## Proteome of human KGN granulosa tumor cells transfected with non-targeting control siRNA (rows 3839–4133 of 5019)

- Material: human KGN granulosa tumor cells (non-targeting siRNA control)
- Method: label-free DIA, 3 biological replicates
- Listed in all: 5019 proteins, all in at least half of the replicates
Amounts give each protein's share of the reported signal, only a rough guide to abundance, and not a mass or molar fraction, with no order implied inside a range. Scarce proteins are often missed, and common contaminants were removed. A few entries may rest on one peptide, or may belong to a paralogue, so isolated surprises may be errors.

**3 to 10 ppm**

| gene name | name |
| --- | --- |
| ABCA3 | Phospholipid-transporting ATPase ABCA3 |
| ABCB7 | Iron-sulfur clusters transporter ABCB7, mitochondrial |
| ACAP2 | Arf-GAP with coiled-coil, ANK repeat and PH domain-containing protein 2 |
| ADGRL2 | Adhesion G protein-coupled receptor L2 |
| ADRM1 | Proteasomal ubiquitin receptor ADRM1 |
| AFG2B | ATPase family gene 2 protein homolog B |
| AFTPH | Aftiphilin |
| AGAP3 | Arf-GAP with GTPase, ANK repeat and PH domain-containing protein 3 |
| AHDC1 | Transcription factor Gibbin |
| AKT3 | RAC-gamma serine/threonine-protein kinase |
| ALG2 | Alpha-1,3/1,6-mannosyltransferase ALG2 |
| ALG3 | Dol-P-Man:Man(5)GlcNAc(2)-PP-Dol alpha-1,3-mannosyltransferase |
| AMACR | Alpha-methylacyl-CoA racemase |
| ANAPC7 | Anaphase-promoting complex subunit 7 |
| ANKIB1 | Ankyrin repeat and IBR domain-containing protein 1 |
| ANKLE2 | Ankyrin repeat and LEM domain-containing protein 2 |
| AP5B1 | AP-5 complex subunit beta-1 |
| APH1A | Gamma-secretase subunit APH-1A |
| ARID1A | AT-rich interactive domain-containing protein 1A |
| ARMC10 | Armadillo repeat-containing protein 10 |
| ASAP2 | Arf-GAP with SH3 domain, ANK repeat and PH domain-containing protein 2 |
| ATG101 | Autophagy-related protein 101 |
| ATG9A | Autophagy-related protein 9A |
| ATRN | Attractin |
| ATXN3 | Ataxin-3 |
| B4GAT1 | Beta-1,4-glucuronyltransferase 1 |
| BCAR1 | Breast cancer anti-estrogen resistance protein 1 |
| BCS1L | Mitochondrial chaperone BCS1 |
| BET1 | BET1 homolog |
| BOD1L1 | Biorientation of chromosomes in cell division protein 1-like 1 |
| BTN2A1 | Butyrophilin subfamily 2 member A1 |
| C9orf78 | Splicing factor C9orf78 |
| CACHD1 | VWFA and cache domain-containing protein 1 |
| CALHM5 | Calcium homeostasis modulator protein 5 |
| CASP7 | Caspase-7 |
| CCDC86 | Coiled-coil domain-containing protein 86 |
| CCDC88A | Girdin |
| CCDC91 | Coiled-coil domain-containing protein 91 |
| CCDC92 | Coiled-coil domain-containing protein 92 |
| CCNK | Cyclin-K |
| CDC123 | Translation initiation factor eIF2 assembly protein |
| CDC37L1 | Hsp90 co-chaperone Cdc37-like 1 |
| CDK4 | Cyclin-dependent kinase 4 |
| CDKN1B | Cyclin-dependent kinase inhibitor 1B |
| CEBPZ | CCAAT/enhancer-binding protein zeta |
| CEP43 | Centrosomal protein 43 |
| CLIC5 | Chloride intracellular channel protein 5 |
| CLMP | CXADR-like membrane protein |
| CMTR1 | Cap-specific mRNA (nucleoside-2'-O-)-methyltransferase 1 |
| CNOT7 | CCR4-NOT transcription complex subunit 7 |
| CNRIP1 | CB1 cannabinoid receptor-interacting protein 1 |
| COG5 | Conserved oligomeric Golgi complex subunit 5 |
| COG6 | Conserved oligomeric Golgi complex subunit 6 |
| COPZ2 | Coatomer subunit zeta-2 |
| CRABP2 | Cellular retinoic acid-binding protein 2 |
| CRNKL1 | Crooked neck-like protein 1 |
| CTNND2 | Catenin delta-2 |
| CUEDC1 | CUE domain-containing protein 1 |
| CXorf38 | Uncharacterized protein CXorf38 |
| DAGLB | Diacylglycerol lipase-beta |
| DBR1 | Lariat debranching enzyme |
| DCP1A | mRNA-decapping enzyme 1A |
| DDR2 | Discoidin domain-containing receptor 2 |
| DEPTOR | DEP domain-containing mTOR-interacting protein |
| DGAT1 | Diacylglycerol O-acyltransferase 1 |
| DGLUCY | D-glutamate cyclase, mitochondrial |
| DHX58 | ATP-dependent RNA helicase DHX58 |
| DNMT1 | DNA (cytosine-5)-methyltransferase 1 |
| DPF2 | Zinc finger protein ubi-d4 |
| DUSP12 | Dual specificity protein phosphatase 12 |
| EDEM3 | ER degradation-enhancing alpha-mannosidase-like protein 3 |
| EFR3A | Protein EFR3 homolog A |
| EGLN1 | Egl nine homolog 1 |
| ELOA | Elongin-A |
| ENG | Endoglin |
| EPG5 | Ectopic P granules protein 5 homolog |
| ERCC4 | DNA repair endonuclease XPF |
| EVI2B | Protein EVI2B |
| EXOC6 | Exocyst complex component 6 |
| EXOG | Nuclease EXOG, mitochondrial |
| EXOSC1 | Exosome complex component CSL4 |
| EXOSC2 | Exosome complex component RRP4 |
| EXOSC5 | Exosome complex component RRP46 |
| FAM118B | Protein FAM118B |
| FAM20B | Glycosaminoglycan xylosylkinase |
| FAM91A1 | Protein FAM91A1 |
| FBXO22 | F-box only protein 22 |
| FN3K | Fructosamine-3-kinase |
| FNDC3A | Fibronectin type-III domain-containing protein 3A |
| FPGT | Fucose-1-phosphate guanylyltransferase |
| FRMD8 | FERM domain-containing protein 8 |
| FRYL | Protein furry homolog-like |
| FTSJ1 | tRNA (cytidine(32)/guanosine(34)-2'-O)-methyltransferase |
| FUT11 | GDP-fucose protein O-fucosyltransferase 4 |
| FXN | Frataxin, mitochondrial |
| GABPA | GA-binding protein alpha chain |
| GALNT10 | Polypeptide N-acetylgalactosaminyltransferase 10 |
| GAS6 | Growth arrest-specific protein 6 |
| GCC2 | GRIP and coiled-coil domain-containing protein 2 |
| GEMIN5 | Gem-associated protein 5 |
| GGCX | Vitamin K-dependent gamma-carboxylase |
| GOLGA1 | Golgin subfamily A member 1 |
| GORAB | RAB6-interacting golgin |
| GPHN | Gephyrin |
| GPKOW | G-patch domain and KOW motifs-containing protein |
| GTF2E2 | Transcription initiation factor IIE subunit beta |
| GTF2H2 | General transcription factor IIH subunit 2 |
| GXYLT1 | Glucoside xylosyltransferase 1 |
| GYPC | Glycophorin-C |
| HEATR5B | HEAT repeat-containing protein 5B |
| HELZ2 | 3'-5' exoribonuclease HELZ2 |
| HFE | Hereditary hemochromatosis protein |
| HPSE | Heparanase |
| HS2ST1 | Heparan sulfate 2-O-sulfotransferase 1 |
| HSF1 | Heat shock factor protein 1 |
| HSP90AA5P | Putative heat shock protein HSP 90-alpha A5 |
| HTRA1 | Serine protease HTRA1 |
| IFITM2 | Interferon-induced transmembrane protein 2 |
| IGFBP5 | Insulin-like growth factor-binding protein 5 |
| IK | Protein Red |
| INTS5 | Integrator complex subunit 5 |
| IP6K1 | Inositol hexakisphosphate kinase 1 |
| IRF2BPL | Probable E3 ubiquitin-protein ligase IRF2BPL |
| KCMF1 | E3 ubiquitin-protein ligase KCMF1 |
| KHDRBS3 | KH domain-containing, RNA-binding, signal transduction-associated protein 3 |
| KIF13A | Kinesin-like protein KIF13A |
| KIF1B | Kinesin-like protein KIF1B |
| KIF1C | Kinesin-like protein KIF1C |
| KIFAP3 | Kinesin-associated protein 3 |
| LPCAT3 | Lysophospholipid acyltransferase 5 |
| LPGAT1 | Acyl-CoA:lysophosphatidylglycerol acyltransferase 1 |
| MAEA | E3 ubiquitin-protein transferase MAEA |
| MAGED1 | Melanoma-associated antigen D1 |
| MAN1A2 | Mannosyl-oligosaccharide 1,2-alpha-mannosidase IB |
| MAP3K7 | Mitogen-activated protein kinase kinase kinase 7 |
| MAPK7 | Mitogen-activated protein kinase 7 |
| MARK2 | Serine/threonine-protein kinase MARK2 |
| MAX | Protein max |
| MBD2 | Methyl-CpG-binding domain protein 2 |
| MCCC1 | Methylcrotonoyl-CoA carboxylase subunit alpha, mitochondrial |
| MCMBP | Mini-chromosome maintenance complex-binding protein |
| ME3 | NADP-dependent malic enzyme, mitochondrial |
| MED4 | Mediator of RNA polymerase II transcription subunit 4 |
| METTL13 | eEF1A lysine and N-terminal methyltransferase |
| METTL15 | 12S rRNA N(4)-cytidine methyltransferase METTL15 |
| MFN1 | Mitofusin-1 |
| MGAT4B | Alpha-1,3-mannosyl-glycoprotein 4-beta-N-acetylglucosaminyltransferase B |
| MGRN1 | E3 ubiquitin-protein ligase MGRN1 |
| MICU1 | Calcium uptake protein 1, mitochondrial |
| MINDY3 | Ubiquitin carboxyl-terminal hydrolase MINDY-3 |
| MLKL | Mixed lineage kinase domain-like protein |
| MOCS3 | Adenylyltransferase and sulfurtransferase MOCS3 |
| MORF4L2 | Mortality factor 4-like protein 2 |
| MRI1 | Methylthioribose-1-phosphate isomerase |
| MROH1 | Maestro heat-like repeat-containing protein family member 1 |
| MRPL17 | Large ribosomal subunit protein bL17m |
| MRPL21 | Large ribosomal subunit protein bL21m |
| MRPL3 | Large ribosomal subunit protein uL3m |
| MRPL42 | Large ribosomal subunit protein mL42 |
| MRPS26 | Small ribosomal subunit protein mS26 |
| MTA1 | Metastasis-associated protein MTA1 |
| MTHFS | 5-formyltetrahydrofolate cyclo-ligase |
| NAA20 | N-alpha-acetyltransferase 20 |
| NBN | Nibrin |
| NDUFAF3 | NADH dehydrogenase [ubiquinone] 1 alpha subcomplex assembly factor 3 |
| NEFL | Neurofilament light polypeptide |
| NEMF | Ribosome quality control complex subunit NEMF |
| NFKBIB | NF-kappa-B inhibitor beta |
| NIPBL | Nipped-B-like protein |
| NISCH | Nischarin |
| NOC3L | Nucleolar complex protein 3 homolog |
| NOC4L | Nucleolar complex protein 4 homolog |
| NPEPL1 | Probable aminopeptidase NPEPL1 |
| NUFIP2 | FMR1-interacting protein NUFIP2 |
| NUP50 | Nuclear pore complex protein Nup50 |
| OCRL | Inositol polyphosphate 5-phosphatase OCRL |
| OFD1 | Centriole and centriolar satellite protein OFD1 |
| OPA3 | Optic atrophy 3 protein |
| ORC4 | Origin recognition complex subunit 4 |
| OS9 | Protein OS-9 |
| OXR1 | Oxidation resistance protein 1 |
| PAIP2 | Polyadenylate-binding protein-interacting protein 2 |
| PALM | Paralemmin-1 |
| PANK4 | 4'-phosphopantetheine phosphatase |
| PATL1 | Protein PAT1 homolog 1 |
| PDE5A | cGMP-specific 3',5'-cyclic phosphodiesterase |
| PDE6D | Retinal rod rhodopsin-sensitive cGMP 3',5'-cyclic phosphodiesterase subunit delta |
| PDPK1 | 3-phosphoinositide-dependent protein kinase 1 |
| PDXP | Chronophin |
| PEAK1 | Inactive tyrosine-protein kinase PEAK1 |
| PHC2 | Polyhomeotic-like protein 2 |
| PHLDA1 | Pleckstrin homology-like domain family A member 1 |
| PIP4P1 | Type 1 phosphatidylinositol 4,5-bisphosphate 4-phosphatase |
| PMM1 | Phosphomannomutase 1 |
| POTEKP | Putative beta-actin-like protein 3 |
| PPP1R10 | Serine/threonine-protein phosphatase 1 regulatory subunit 10 |
| PPP4R2 | Serine/threonine-protein phosphatase 4 regulatory subunit 2 |
| PPP6R2 | Serine/threonine-protein phosphatase 6 regulatory subunit 2 |
| PRKAB1 | 5'-AMP-activated protein kinase subunit beta-1 |
| PRKAB2 | 5'-AMP-activated protein kinase subunit beta-2 |
| PRKAG2 | 5'-AMP-activated protein kinase subunit gamma-2 |
| PRKD2 | Serine/threonine-protein kinase D2 |
| PSD3 | PH and SEC7 domain-containing protein 3 |
| PSMG4 | Proteasome assembly chaperone 4 |
| PTDSS1 | Phosphatidylserine synthase 1 |
| PTPRE | Receptor-type tyrosine-protein phosphatase epsilon |
| PTX3 | Pentraxin-related protein PTX3 |
| PUM1 | Pumilio homolog 1 |
| PUM2 | Pumilio homolog 2 |
| QNG1 | Queuosine 5'-phosphate N-glycosylase/hydrolase |
| RAB3B | Ras-related protein Rab-3B |
| RABGEF1 | Rab5 GDP/GTP exchange factor |
| RACGAP1 | Rac GTPase-activating protein 1 |
| RBM34 | RNA-binding protein 34 |
| RBM4B | RNA-binding protein 4B |
| RBM5 | RNA-binding protein 5 |
| RBM7 | RNA-binding protein 7 |
| RFC5 | Replication factor C subunit 5 |
| RFT1 | Man(5)GlcNAc(2)-PP-dolichol translocation protein RFT1 |
| RGS10 | Regulator of G-protein signaling 10 |
| RHBDD2 | Rhomboid domain-containing protein 2 |
| RNASEH2A | Ribonuclease H2 subunit A |
| RNASEH2B | Ribonuclease H2 subunit B |
| RNASET2 | Ribonuclease T2 |
| RNF149 | E3 ubiquitin-protein ligase RNF149 |
| RRM2B | Ribonucleoside-diphosphate reductase subunit M2 B |
| RRP7A | Ribosomal RNA-processing protein 7 homolog A |
| RSF1 | Remodeling and spacing factor 1 |
| RXRB | Retinoic acid receptor RXR-beta |
| SARM1 | NAD(+) hydrolase SARM1 |
| SBF1 | Myotubularin-related protein 5 |
| SELENOO | Protein adenylyltransferase SelO, mitochondrial |
| SEPHS2 | Selenide, water dikinase 2 |
| SETD7 | Histone-lysine N-methyltransferase SETD7 |
| SFT2D2 | Vesicle transport protein SFT2B |
| SIRT2 | NAD-dependent protein deacetylase sirtuin-2 |
| SLC41A3 | Solute carrier family 41 member 3 |
| SLC4A1AP | Kanadaptin |
| SLC4A7 | Sodium bicarbonate cotransporter 3 |
| SLC7A11 | Cystine/glutamate transporter |
| SMARCD2 | SWI/SNF-related matrix-associated actin-dependent regulator of chromatin subfamily D member 2 |
| SMG8 | Nonsense-mediated mRNA decay factor SMG8 |
| SOS1 | Son of sevenless homolog 1 |
| SPATA20 | Spermatogenesis-associated protein 20 |
| STAU2 | Double-stranded RNA-binding protein Staufen homolog 2 |
| STBD1 | Starch-binding domain-containing protein 1 |
| STK26 | Serine/threonine-protein kinase 26 |
| STX18 | Syntaxin-18 |
| STX2 | Syntaxin-2 |
| SUGP2 | SURP and G-patch domain-containing protein 2 |
| SYNJ2 | Synaptojanin-2 |
| TAB2 | TGF-beta-activated kinase 1 and MAP3K7-binding protein 2 |
| TAF7 | Transcription initiation factor TFIID subunit 7 |
| TBC1D1 | TBC1 domain family member 1 |
| TBL3 | Transducin beta-like protein 3 |
| THOC6 | THO complex subunit 6 |
| TIA1 | Cytotoxic granule associated RNA binding protein TIA1 |
| TJP2 | Tight junction protein 2 |
| TK1 | Thymidine kinase, cytosolic |
| TM7SF3 | Transmembrane 7 superfamily member 3 |
| TMCO3 | Transmembrane and coiled-coil domain-containing protein 3 |
| TMEM192 | Transmembrane protein 192 |
| TMEM258 | Dolichyl-diphosphooligosaccharide--protein glycosyltransferase subunit TMEM258 |
| TMF1 | TATA element modulatory factor |
| TPX2 | Targeting protein for Xklp2 |
| TRAPPC8 | Trafficking protein particle complex subunit 8 |
| TRIM65 | E3 ubiquitin-protein ligase TRIM65 |
| TRMT1 | tRNA (guanine(26)-N(2))-dimethyltransferase |
| TSEN34 | tRNA-splicing endonuclease subunit Sen34 |
| TTYH3 | Protein tweety homolog 3 |
| TUBAL3 | Tubulin alpha chain-like 3 |
| TUBGCP3 | Gamma-tubulin complex component 3 |
| TXNL4A | Thioredoxin-like protein 4A |
| UBAP2 | Ubiquitin-associated protein 2 |
| UBE2C | Ubiquitin-conjugating enzyme E2 C |
| UBE2J1 | Ubiquitin-conjugating enzyme E2 J1 |
| UBE2T | Ubiquitin-conjugating enzyme E2 T |
| UBE4A | Ubiquitin conjugation factor E4 A |
| UBE4B | Ubiquitin conjugation factor E4 B |
| UNC13D | Protein unc-13 homolog D |
| UNC93B1 | Protein unc-93 homolog B1 |
| URGCP | Up-regulator of cell proliferation |
| VPS41 | Vacuolar protein sorting-associated protein 41 homolog |
| WAC | WW domain-containing adapter protein with coiled-coil |
| WASHC3 | WASH complex subunit 3 |
| WASL | Actin nucleation-promoting factor WASL |
| WDR33 | pre-mRNA 3' end processing protein WDR33 |
| WDR36 | WD repeat-containing protein 36 |
| WDR55 | WD repeat-containing protein 55 |
| XIAP | E3 ubiquitin-protein ligase XIAP |
| XPC | DNA repair protein complementing XP-C cells |
| ZFYVE1 | Zinc finger FYVE domain-containing protein 1 |
| ZFYVE21 | Zinc finger FYVE domain-containing protein 21 |
| ZNF330 | Zinc finger protein 330 |
| ZNF638 | Zinc finger protein 638 |